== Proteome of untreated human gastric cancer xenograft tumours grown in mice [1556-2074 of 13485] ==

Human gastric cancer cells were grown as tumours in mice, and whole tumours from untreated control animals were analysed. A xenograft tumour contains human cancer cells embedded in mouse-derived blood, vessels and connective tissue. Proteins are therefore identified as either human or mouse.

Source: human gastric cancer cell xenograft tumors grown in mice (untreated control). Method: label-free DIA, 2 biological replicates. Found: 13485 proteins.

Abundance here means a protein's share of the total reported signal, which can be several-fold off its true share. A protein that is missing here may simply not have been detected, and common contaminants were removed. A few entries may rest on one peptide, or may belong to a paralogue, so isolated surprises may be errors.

symbol,accession,organism,amount (ppm)
PAM,P19021,Homo sapiens,100
RAP1GDS1,P52306,Homo sapiens,100
Aldh9a1,Q9JLJ2,Mus musculus,100
GFPT1,Q06210,Homo sapiens,100
MTDH,Q86UE4,Homo sapiens,100
GBE1,Q04446,Homo sapiens,100
SRRM2,Q9UQ35,Homo sapiens,100
PFKL,P17858,Homo sapiens,100
H6pd,Q8CFX1,Mus musculus,100
Hspg2,Q05793,Mus musculus,100
AP2A1,O95782,Homo sapiens,100
C7orf25,Q9BPX7,Homo sapiens,100
AGPS,O00116,Homo sapiens,100
Psme1,P97371,Mus musculus,100
CTPS2,Q9NRF8,Homo sapiens,100
MYH2,Q9UKX2,Homo sapiens,100
MESD,Q14696,Homo sapiens,100
TWF1,Q12792,Homo sapiens,100
Rpl14,Q9CR57,Mus musculus,100
SUPT5H,O00267,Homo sapiens,100
MVD,P53602,Homo sapiens,100
Atp5pd,Q9DCX2,Mus musculus,100
ASL,P04424,Homo sapiens,100
COLGALT1,Q8NBJ5,Homo sapiens,100
UCHL3,P15374,Homo sapiens,100
Serping1,P97290,Mus musculus,100
Rnh1,Q91VI7,Mus musculus,100
UQCRQ,O14949,Homo sapiens,100
MYO9B,Q13459,Homo sapiens,100
ATOX1,O00244,Homo sapiens,100
Ugdh,O70475,Mus musculus,99
MCM2,P49736,Homo sapiens,99
TOMM22,Q9NS69,Homo sapiens,99
BSG,P35613,Homo sapiens,99
BLVRB,P30043,Homo sapiens,99
RAB5C,P51148,Homo sapiens,99
MAP2K2,P36507,Homo sapiens,99
UBAP2L,Q14157,Homo sapiens,99
ACOT1,Q86TX2,Homo sapiens,99
RSU1,Q15404,Homo sapiens,99
SRP54,P61011,Homo sapiens,99
KSR1,Q8IVT5,Homo sapiens,99
Gart,Q64737,Mus musculus,99
NELFB,Q8WX92,Homo sapiens,99
FOSL1,P15407,Homo sapiens,98
ATP1B3,P54709,Homo sapiens,98
NCDN,Q9UBB6,Homo sapiens,98
Sqor,Q9R112,Mus musculus,98
PTRHD1,Q6GMV3,Homo sapiens,98
Serpinc1,P32261,Mus musculus,98
AAMDC,Q9H7C9,Homo sapiens,98
SNX30,Q5VWJ9,Homo sapiens,98
Lamp2,P17047,Mus musculus,98
PUS7,Q96PZ0,Homo sapiens,98
PSMB10,P40306,Homo sapiens,98
Ppp1r18,Q8BQ30,Mus musculus,98
RABEP1,Q15276,Homo sapiens,98
PLOD1,Q02809,Homo sapiens,98
TIMM44,O43615,Homo sapiens,98
H1-10,Q92522,Homo sapiens,98
KIFBP,Q96EK5,Homo sapiens,98
NPLOC4,Q8TAT6,Homo sapiens,97
COX5A,P20674,Homo sapiens,97
FARSA,Q9Y285,Homo sapiens,97
SOD2,P04179,Homo sapiens,97
NDUFS7,O75251,Homo sapiens,97
HNRNPH2,P55795,Homo sapiens,97
NLN,Q9BYT8,Homo sapiens,97
Capn1,O35350,Mus musculus,97
PSMB6,P28072,Homo sapiens,97
CCDC93,Q567U6,Homo sapiens,97
CTNNA1,P35221,Homo sapiens,97
TST,Q16762,Homo sapiens,97
PFKM,P08237,Homo sapiens,97
FKBP5,Q13451,Homo sapiens,97
NOP2,P46087,Homo sapiens,97
RAB13,P51153,Homo sapiens,96
Gpx3,P46412,Mus musculus,96
ALDH9A1,P49189,Homo sapiens,96
MTHFD2,P13995,Homo sapiens,96
CPPED1,Q9BRF8,Homo sapiens,96
TK1,P04183,Homo sapiens,96
CTSZ,Q9UBR2,Homo sapiens,96
PITPNA,Q00169,Homo sapiens,96
H2-Ab1,P01921,Mus musculus,96
ACSL4,O60488,Homo sapiens,96
FKBP10,Q96AY3,Homo sapiens,96
VPS33B,Q9H267,Homo sapiens,96
Casp8,O89110,Mus musculus,96
TOR1A,O14656,Homo sapiens,96
HNRNPLL,Q8WVV9,Homo sapiens,96
Rtn4,Q99P72,Mus musculus,96
SH3GLB1,Q9Y371,Homo sapiens,96
Ndufa4,Q62425,Mus musculus,96
BAX,Q07812,Homo sapiens,96
AP1M1,Q9BXS5,Homo sapiens,96
P4HA2,O15460,Homo sapiens,96
EIF2B5,Q13144,Homo sapiens,95
TIAL1,Q01085,Homo sapiens,95
Cox5b,P19536,Mus musculus,95
B4GALT7,Q9UBV7,Homo sapiens,95
Pgam2,O70250,Mus musculus,95
EXOC3,O60645,Homo sapiens,95
OTUB1,Q96FW1,Homo sapiens,95
RABL3,Q5HYI8,Homo sapiens,94
Aars1,Q8BGQ7,Mus musculus,94
ECE1,P42892,Homo sapiens,94
DYNLT1,P63172,Homo sapiens,94
Ctsc,P97821,Mus musculus,94
SMARCA5,O60264,Homo sapiens,94
SNRPA,P09012,Homo sapiens,94
UFL1,O94874,Homo sapiens,94
Rpl13,P47963,Mus musculus,94
Atp5f1e,P56382,Mus musculus,94
AFG3L2,Q9Y4W6,Homo sapiens,94
Myl11,P97457,Mus musculus,94
Itih4,A6X935,Mus musculus,94
Lgmn,O89017,Mus musculus,94
DAZAP1,Q96EP5,Homo sapiens,93
NTHL1,P78549,Homo sapiens,93
GOSR2,O14653,Homo sapiens,93
Czib,Q8BHG2,Mus musculus,93
SUCLG1,P53597,Homo sapiens,93
PNPO,Q9NVS9,Homo sapiens,93
DDX42,Q86XP3,Homo sapiens,93
HINT2,Q9BX68,Homo sapiens,93
Ywhab,Q9CQV8,Mus musculus,93
Ripk3,Q9QZL0,Mus musculus,93
PMM2,O15305,Homo sapiens,93
NAA35,Q5VZE5,Homo sapiens,92
MAGI3,Q5TCQ9,Homo sapiens,92
SLC25A22,Q9H936,Homo sapiens,92
TOMM70,O94826,Homo sapiens,92
LARS2,Q15031,Homo sapiens,92
CHRAC1,Q9NRG0,Homo sapiens,92
VTA1,Q9NP79,Homo sapiens,92
LOXL2,Q9Y4K0,Homo sapiens,92
PPP1R7,Q15435,Homo sapiens,92
NOVA1,P51513,Homo sapiens,92
TOP2A,P11388,Homo sapiens,92
Mup17,B5X0G2,Mus musculus,92
Hmgcl,P38060,Mus musculus,91
SAE1,Q9UBE0,Homo sapiens,91
FHL1,Q13642,Homo sapiens,91
EPS8,Q12929,Homo sapiens,91
FHOD1,Q9Y613,Homo sapiens,91
Cbfb,Q08024,Mus musculus,91
ATP5PF,P18859,Homo sapiens,91
GDI1,P31150,Homo sapiens,91
Hrg,Q9ESB3,Mus musculus,91
OXSR1,O95747,Homo sapiens,91
CTNNBL1,Q8WYA6,Homo sapiens,91
ZMYM6,O95789,Homo sapiens,91
HIP1R,O75146,Homo sapiens,91
DNPH1,O43598,Homo sapiens,91
GALE,Q14376,Homo sapiens,91
RO60,P10155,Homo sapiens,91
ARL2,P36404,Homo sapiens,91
CYP51A1,Q16850,Homo sapiens,91
DNAJC2,Q99543,Homo sapiens,90
PSMB5,P28074,Homo sapiens,90
Itgal,P24063,Mus musculus,90
ENSA,O43768,Homo sapiens,90
EPS15,P42566,Homo sapiens,90
CAD,P27708,Homo sapiens,90
SRP72,O76094,Homo sapiens,90
SEC63,Q9UGP8,Homo sapiens,90
ABCF1,Q8NE71,Homo sapiens,90
Pabpn1,Q8CCS6,Mus musculus,90
FAM162A,Q96A26,Homo sapiens,90
Apool,Q78IK4,Mus musculus,90
S100a6,P14069,Mus musculus,90
EXOC8,Q8IYI6,Homo sapiens,90
NIPSNAP3A,Q9UFN0,Homo sapiens,90
MRPS23,Q9Y3D9,Homo sapiens,89
ELOVL1,Q9BW60,Homo sapiens,89
BCAT1,P54687,Homo sapiens,89
CPSF7,Q8N684,Homo sapiens,89
CD99,P14209,Homo sapiens,89
PSMF1,Q92530,Homo sapiens,89
GALNT1,Q10472,Homo sapiens,89
CD2AP,Q9Y5K6,Homo sapiens,89
Actn3,O88990,Mus musculus,89
CUTC,Q9NTM9,Homo sapiens,89
TAPBP,O15533,Homo sapiens,89
Arl8a,Q8VEH3,Mus musculus,89
Cox4i1,P19783,Mus musculus,89
GATAD2A,Q86YP4,Homo sapiens,89
MAVS,Q7Z434,Homo sapiens,89
Pdcd6,P12815,Mus musculus,89
GNE,Q9Y223,Homo sapiens,89
ACOT9,Q9Y305,Homo sapiens,88
Blvra,Q9CY64,Mus musculus,88
SNAP29,O95721,Homo sapiens,88
PPT1,P50897,Homo sapiens,88
Cp,Q61147,Mus musculus,88
SEC24A,O95486,Homo sapiens,88
PDS5A,Q29RF7,Homo sapiens,88
FLII,Q13045,Homo sapiens,88
EIF3CL/EIF3C,B5ME19,Homo sapiens,88
ALDH4A1,P30038,Homo sapiens,88
ITCH,Q96J02,Homo sapiens,88
Hspd1,P63038,Mus musculus,88
ZNF185,O15231,Homo sapiens,88
NGLY1,Q96IV0,Homo sapiens,88
SLC25A17,O43808,Homo sapiens,88
COA3,Q9Y2R0,Homo sapiens,88
NOMO2,Q5JPE7,Homo sapiens,88
ACTR3,P61158,Homo sapiens,88
NDUFA8,P51970,Homo sapiens,88
SERPINE1,P05121,Homo sapiens,88
Hexb,P20060,Mus musculus,88
MAPK3,P27361,Homo sapiens,88
TMCC3,Q9ULS5,Homo sapiens,88
Atic,Q9CWJ9,Mus musculus,88
GMEB1,Q9Y692,Homo sapiens,88
Col4a2,P08122,Mus musculus,88
SEPTIN10,Q9P0V9,Homo sapiens,88
NFKB1,P19838,Homo sapiens,87
Pdlim5,Q8CI51,Mus musculus,87
RBMS1,P29558,Homo sapiens,87
GTPBP4,Q9BZE4,Homo sapiens,87
GAR1,Q9NY12,Homo sapiens,87
PLD3,Q8IV08,Homo sapiens,87
EIF5B,O60841,Homo sapiens,87
CTSA,P10619,Homo sapiens,87
Ca3,P16015,Mus musculus,87
H2-Aa,P04228,Mus musculus,87
IGF2R,P11717,Homo sapiens,87
Atp5po,Q9DB20,Mus musculus,87
RAB23,Q9ULC3,Homo sapiens,87
LSM4,Q9Y4Z0,Homo sapiens,87
SART3,Q15020,Homo sapiens,87
ZNF579,Q8NAF0,Homo sapiens,86
Atp5mk,Q78IK2,Mus musculus,86
ALB,P02768,Homo sapiens,86
RGS10,O43665,Homo sapiens,86
EIF2B1,Q14232,Homo sapiens,86
NES,P48681,Homo sapiens,86
PI4KA,P42356,Homo sapiens,86
PFDN4,Q9NQP4,Homo sapiens,86
PTGR1,Q14914,Homo sapiens,86
UBQLN1,Q9UMX0,Homo sapiens,86
Tgm2,P21981,Mus musculus,86
UBR2,Q8IWV8,Homo sapiens,86
ARAP1,Q96P48,Homo sapiens,86
EPHA2,P29317,Homo sapiens,86
RRAS,P10301,Homo sapiens,86
ALDH1B1,P30837,Homo sapiens,86
MTCH2,Q9Y6C9,Homo sapiens,86
TPX2,Q9ULW0,Homo sapiens,86
DCK,P27707,Homo sapiens,86
Anxa3,O35639,Mus musculus,86
SLC29A1,Q99808,Homo sapiens,86
Akr1b8,P45377,Mus musculus,85
CLNS1A,P54105,Homo sapiens,85
YTHDF1,Q9BYJ9,Homo sapiens,85
Tpm4,Q6IRU2,Mus musculus,85
PRTFDC1,Q9NRG1,Homo sapiens,85
Fetub,Q9QXC1,Mus musculus,85
DNAJB11,Q9UBS4,Homo sapiens,85
Hint1,P70349,Mus musculus,85
NDRG3,Q9UGV2,Homo sapiens,85
NUP50,Q9UKX7,Homo sapiens,85
AMDHD2,Q9Y303,Homo sapiens,85
ADRM1,Q16186,Homo sapiens,85
CNN2,Q99439,Homo sapiens,85
PACSIN2,Q9UNF0,Homo sapiens,85
DFFA,O00273,Homo sapiens,85
DNAJC7,Q99615,Homo sapiens,85
XRN2,Q9H0D6,Homo sapiens,85
WDR77,Q9BQA1,Homo sapiens,85
NUP93,Q8N1F7,Homo sapiens,85
LONP1,P36776,Homo sapiens,85
SKIC2,Q15477,Homo sapiens,85
COPS8,Q99627,Homo sapiens,85
ACAD9,Q9H845,Homo sapiens,85
UEVLD,Q8IX04,Homo sapiens,85
JPT2,Q9H910,Homo sapiens,85
UQCRFS1,P47985,Homo sapiens,84
HGS,O14964,Homo sapiens,84
URI1,O94763,Homo sapiens,84
NDUFB11,Q9NX14,Homo sapiens,84
PHF3,Q92576,Homo sapiens,84
SMG8,Q8ND04,Homo sapiens,84
Serpinb6,Q60854,Mus musculus,84
ARL2BP,Q9Y2Y0,Homo sapiens,84
ATG3,Q9NT62,Homo sapiens,84
CPT1A,P50416,Homo sapiens,84
Capg,P24452,Mus musculus,84
SLC35B2,Q8TB61,Homo sapiens,84
Myo1c,Q9WTI7,Mus musculus,84
UBXN1,Q04323,Homo sapiens,84
PDCD10,Q9BUL8,Homo sapiens,84
QARS1,P47897,Homo sapiens,84
WASL,O00401,Homo sapiens,84
COPG2,Q9UBF2,Homo sapiens,84
RPAP3,Q9H6T3,Homo sapiens,84
Rida,P52760,Mus musculus,84
MMUT,P22033,Homo sapiens,84
PPM1A,P35813,Homo sapiens,84
VPS13A,Q96RL7,Homo sapiens,84
RRM1,P23921,Homo sapiens,84
INPP1,P49441,Homo sapiens,84
Cyb5d2,Q5SSH8,Mus musculus,84
NMI,Q13287,Homo sapiens,84
DPP3,Q9NY33,Homo sapiens,84
NDUFS8,O00217,Homo sapiens,83
FKBP11,Q9NYL4,Homo sapiens,83
ELL,P55199,Homo sapiens,83
Hspa14,Q99M31,Mus musculus,83
RAB27B,O00194,Homo sapiens,83
TAX1BP3,O14907,Homo sapiens,83
DSCC1,Q9BVC3,Homo sapiens,83
POLA1,P09884,Homo sapiens,83
NDUFA5,Q16718,Homo sapiens,83
PCK2,Q16822,Homo sapiens,83
SAP18,O00422,Homo sapiens,83
PXN,P49023,Homo sapiens,83
BST2,Q10589,Homo sapiens,83
UBA7,P41226,Homo sapiens,83
HNRNPUL1,Q9BUJ2,Homo sapiens,83
KMT2A,Q03164,Homo sapiens,83
LZIC,Q8WZA0,Homo sapiens,83
VLDLR,P98155,Homo sapiens,83
RANBP6,O60518,Homo sapiens,83
Apmap,Q9D7N9,Mus musculus,83
MAT2B,Q9NZL9,Homo sapiens,83
Itgb1,P09055,Mus musculus,83
ZNF384,Q8TF68,Homo sapiens,83
TRAPPC11,Q7Z392,Homo sapiens,83
Ptpn6,P29351,Mus musculus,83
Hibadh,Q99L13,Mus musculus,83
Ostf1,Q62422,Mus musculus,83
Pdcd6ip,Q9WU78,Mus musculus,83
PPM1G,O15355,Homo sapiens,83
PHF6,Q8IWS0,Homo sapiens,82
Myh7,Q91Z83,Mus musculus,82
GOLPH3,Q9H4A6,Homo sapiens,82
P01915,P01915,Mus musculus,82
SLIRP,Q9GZT3,Homo sapiens,82
GALK1,P51570,Homo sapiens,82
RANBP3,Q9H6Z4,Homo sapiens,82
Pls1,Q3V0K9,Mus musculus,82
Itgb2,P11835,Mus musculus,82
UBTF,P17480,Homo sapiens,82
CCDC6,Q16204,Homo sapiens,82
Itga5,P11688,Mus musculus,82
DOCK5,Q9H7D0,Homo sapiens,82
DNMT1,P26358,Homo sapiens,82
DDX50,Q9BQ39,Homo sapiens,82
Tapbp,Q9R233,Mus musculus,81
TRIP12,Q14669,Homo sapiens,81
FERMT2,Q96AC1,Homo sapiens,81
CHP1,Q99653,Homo sapiens,81
GTF2B,Q00403,Homo sapiens,81
SCO1,O75880,Homo sapiens,81
TRIM47,Q96LD4,Homo sapiens,81
AP3D1,O14617,Homo sapiens,81
SLC25A10,Q9UBX3,Homo sapiens,81
STK35,Q8TDR2,Homo sapiens,81
PREP,P48147,Homo sapiens,81
ARHGEF12,Q9NZN5,Homo sapiens,81
F13a1,Q8BH61,Mus musculus,80
FTH1,P02794,Homo sapiens,80
PPIE,Q9UNP9,Homo sapiens,80
SREK1,Q8WXA9,Homo sapiens,80
Mylk,Q6PDN3,Mus musculus,80
RELA,Q04206,Homo sapiens,80
ALDH16A1,Q8IZ83,Homo sapiens,80
SCCPDH,Q8NBX0,Homo sapiens,80
TSG101,Q99816,Homo sapiens,80
THNSL1,Q8IYQ7,Homo sapiens,80
VIRMA,Q69YN4,Homo sapiens,80
SPATS2L,Q9NUQ6,Homo sapiens,80
Prelp,Q9JK53,Mus musculus,80
OXCT1,P55809,Homo sapiens,80
GSK3B,P49841,Homo sapiens,80
C1qa,P98086,Mus musculus,80
PLEKHA5,Q9HAU0,Homo sapiens,80
Gda,Q9R111,Mus musculus,79
Tap1,P21958,Mus musculus,79
Stom,P54116,Mus musculus,79
Ca1,P13634,Mus musculus,79
G3BP2,Q9UN86,Homo sapiens,79
Dennd4b,Q3U1Y4,Mus musculus,79
DPP9,Q86TI2,Homo sapiens,79
EIF2B4,Q9UI10,Homo sapiens,79
Dcn,P28654,Mus musculus,79
Apoh,Q01339,Mus musculus,79
SMC4,Q9NTJ3,Homo sapiens,79
CLSPN,Q9HAW4,Homo sapiens,79
Dnm3,Q8BZ98,Mus musculus,79
HOOK3,Q86VS8,Homo sapiens,79
PYCR1,P32322,Homo sapiens,79
SGPP1,Q9BX95,Homo sapiens,79
SACM1L,Q9NTJ5,Homo sapiens,79
PRPF6,O94906,Homo sapiens,79
Commd7,Q8BG94,Mus musculus,79
IDE,P14735,Homo sapiens,79
PIGT,Q969N2,Homo sapiens,79
NOTCH2,Q04721,Homo sapiens,79
Stab1,Q8R4Y4,Mus musculus,78
TBC1D15,Q8TC07,Homo sapiens,78
TUBGCP3,Q96CW5,Homo sapiens,78
NIBAN1,Q9BZQ8,Homo sapiens,78
MTREX,P42285,Homo sapiens,78
Itgax,Q9QXH4,Mus musculus,78
PARP14,Q460N5,Homo sapiens,78
Snx5,Q9D8U8,Mus musculus,78
GPC1,P35052,Homo sapiens,78
GNG12,Q9UBI6,Homo sapiens,78
COTL1,Q14019,Homo sapiens,78
Des,P31001,Mus musculus,78
DAP,P51397,Homo sapiens,78
OLA1,Q9NTK5,Homo sapiens,78
RRP1,P56182,Homo sapiens,78
Aspn,Q99MQ4,Mus musculus,78
KIF11,P52732,Homo sapiens,78
STAG2,Q8N3U4,Homo sapiens,78
Uqcrfs1,Q9CR68,Mus musculus,78
GNS,P15586,Homo sapiens,78
TRIO,O75962,Homo sapiens,78
COX7B,P24311,Homo sapiens,78
Nme1,P15532,Mus musculus,77
Lta4h,P24527,Mus musculus,77
BAZ2A,Q9UIF9,Homo sapiens,77
MCAM,P43121,Homo sapiens,77
GGA2,Q9UJY4,Homo sapiens,77
ARFIP1,P53367,Homo sapiens,77
TFRC,P02786,Homo sapiens,77
MACF1,Q9UPN3,Homo sapiens,77
CSDE1,O75534,Homo sapiens,77
BAG6,P46379,Homo sapiens,77
NSUN2,Q08J23,Homo sapiens,77
H2-L,P01897,Mus musculus,77
PMPCA,Q10713,Homo sapiens,77
RBM12,Q9NTZ6,Homo sapiens,77
GNA13,Q14344,Homo sapiens,77
Ptbp1,P17225,Mus musculus,77
REEP6,Q96HR9,Homo sapiens,77
CRYBG1,Q9Y4K1,Homo sapiens,76
PCBD1,P61457,Homo sapiens,76
HDGFL3,Q9Y3E1,Homo sapiens,76
UPP1,Q16831,Homo sapiens,76
Pnp,P23492,Mus musculus,76
MPRIP,Q6WCQ1,Homo sapiens,76
MLEC,Q14165,Homo sapiens,76
OGA,O60502,Homo sapiens,76
Pgd,Q9DCD0,Mus musculus,76
POGLUT3,Q7Z4H8,Homo sapiens,76
MARK3,P27448,Homo sapiens,76
FAH,P16930,Homo sapiens,76
Gimap4,Q99JY3,Mus musculus,76
C11orf98,E9PRG8,Homo sapiens,76
PPP1R12A,O14974,Homo sapiens,76
Hspe1,Q64433,Mus musculus,76
HLA-A,P04439,Homo sapiens,76
DDX19A,Q9NUU7,Homo sapiens,76
UBE2L6,O14933,Homo sapiens,76
CKAP5,Q14008,Homo sapiens,76
EPS15L1,Q9UBC2,Homo sapiens,76
SAMD9L,Q8IVG5,Homo sapiens,76
Pitpnb,P53811,Mus musculus,76
FUNDC2,Q9BWH2,Homo sapiens,76
CCDC86,Q9H6F5,Homo sapiens,76
THOC7,Q6I9Y2,Homo sapiens,76
Gstp1,P19157,Mus musculus,76
ATP13A1,Q9HD20,Homo sapiens,76
SEC23IP,Q9Y6Y8,Homo sapiens,76
IFIT3,O14879,Homo sapiens,76
TRAPPC3,O43617,Homo sapiens,75
NDUFV2,P19404,Homo sapiens,75
SRPK1,Q96SB4,Homo sapiens,75
USP47,Q96K76,Homo sapiens,75
Ppp1r12c,Q3UMT1,Mus musculus,75
TCERG1,O14776,Homo sapiens,75
TRMT10C,Q7L0Y3,Homo sapiens,75
DRG2,P55039,Homo sapiens,75
Ccdc88b,Q4QRL3,Mus musculus,75
FLCN,Q8NFG4,Homo sapiens,75
PPP1R18,Q6NYC8,Homo sapiens,75
DUSP23,Q9BVJ7,Homo sapiens,75
Tln1,P26039,Mus musculus,75
Oxct1,Q9D0K2,Mus musculus,75
FRG1,Q14331,Homo sapiens,75
RNF214,Q8ND24,Homo sapiens,75
CHAMP1,Q96JM3,Homo sapiens,75
NKRF,O15226,Homo sapiens,75
ADD1,P35611,Homo sapiens,75
SUCLG2,Q96I99,Homo sapiens,75
Txndc5,Q91W90,Mus musculus,75
SH3GLB2,Q9NR46,Homo sapiens,75
SWAP70,Q9UH65,Homo sapiens,75
PFDN1,O60925,Homo sapiens,75
FKBP15,Q5T1M5,Homo sapiens,75
PAIP1,Q9H074,Homo sapiens,75
Cfb,P04186,Mus musculus,75
XPOT,O43592,Homo sapiens,75
GAPVD1,Q14C86,Homo sapiens,74
MED14,O60244,Homo sapiens,74
DHX38,Q92620,Homo sapiens,74
SHOC2,Q9UQ13,Homo sapiens,74
MEAF6,Q9HAF1,Homo sapiens,74
TRAM1,Q15629,Homo sapiens,74
Mdh1,P14152,Mus musculus,74
EPHX1,P07099,Homo sapiens,74
Apoc1,P34928,Mus musculus,74
RIC8A,Q9NPQ8,Homo sapiens,74
Lama1,P19137,Mus musculus,74
APMAP,Q9HDC9,Homo sapiens,74
NCOA5,Q9HCD5,Homo sapiens,74
TRAP1,Q12931,Homo sapiens,74
EIF1AY,O14602,Homo sapiens,74
ASMTL,O95671,Homo sapiens,74
SRRM1,Q8IYB3,Homo sapiens,74
POFUT1,Q9H488,Homo sapiens,74
Pvalb,P32848,Mus musculus,74
MACO1,Q8N5G2,Homo sapiens,74